EhnifS Cysteine desulfurase putative, Entamoeba histolytica

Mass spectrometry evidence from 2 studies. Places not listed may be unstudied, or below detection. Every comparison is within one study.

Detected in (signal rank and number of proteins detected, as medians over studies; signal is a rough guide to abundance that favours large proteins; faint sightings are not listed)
- cultured cells  no. 180 of 1800 (1 study)
- 3D intestinal model (Homo sapiens with Entamoeba histolytica)  no. 660 of 1200 (1 study)

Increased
- 3D intestinal tissue model of human colon; Entamoeba histolytica infection vs uninfected: quantified only in infected (n=3)